Gallus gallus Leucyl-tRNA synthetase (LARS2) [A0A1D5NTZ8]

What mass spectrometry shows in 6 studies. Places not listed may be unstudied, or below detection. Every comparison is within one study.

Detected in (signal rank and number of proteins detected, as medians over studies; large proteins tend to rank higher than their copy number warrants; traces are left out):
• DT40 cells	#2100 of 6100 (1 study)
• chondrogenic micromass culture	#2900 of 5900 (1 study)
• liver	#3300 of 5300 (1 study)
• bursa of Fabricius (Gallus gallus with Reticuloendotheliosis virus)	#3700 of 5600 (1 study)
• midbrain	#3800 of 5800 (1 study)

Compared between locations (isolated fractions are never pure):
• migrasomes (trypsin) vs cell body, in Gallus gallus embryo cells: 1.8× higher (n=2)